# Cacna1g (Voltage-dependent T-type calcium channel subunit alpha), Mus musculus

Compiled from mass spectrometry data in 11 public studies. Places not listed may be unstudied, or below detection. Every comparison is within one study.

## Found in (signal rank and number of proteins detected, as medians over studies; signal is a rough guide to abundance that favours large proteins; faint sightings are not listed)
- CT26 cells | no. 1400 of 2100 (1 study)
- skeletal muscle | no. 2400 of 3600 (1 study)
- cerebellum | no. 3100 of 6300 (4 studies, 1900 to 3300)
- thalamus | no. 4300 of 8800 (1 study)
- bloodstream-form parasites (Trypanosoma brucei brucei with Mus musculus) | no. 3500 of 5300 (1 study)
- brain | no. 5100 of 9900 (1 study)
- hippocampus | no. 5500 of 8400 (1 study)

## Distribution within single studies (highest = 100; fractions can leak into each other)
- cerebellum 100, cerebral cortex 14
- skeletal muscle 100, heart 84, liver 82, subcutaneous white adipose tissue 43, down to brain 20
- cerebellum 100, striatum 32, tectum 22, frontal cortex 17

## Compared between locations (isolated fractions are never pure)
- cerebellum vs frontal cortex, in Mus musculus: 5-fold higher (n=8)

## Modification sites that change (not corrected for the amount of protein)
- S1171 phosphorylation (Q5SUF7): HBSS starvation (1 h) vs fed DMEM, in ULK1-re-expressing cells, in ULK1/ULK2 double knockout mouse embryonic fibroblasts: 1.7-fold lower (n=5)
- S2081 phosphorylation (Q5SUF7): HBSS starvation (1 h) vs fed DMEM, in ULK1-re-expressing cells, in ULK1/ULK2 double knockout mouse embryonic fibroblasts: 1.7-fold lower (n=5)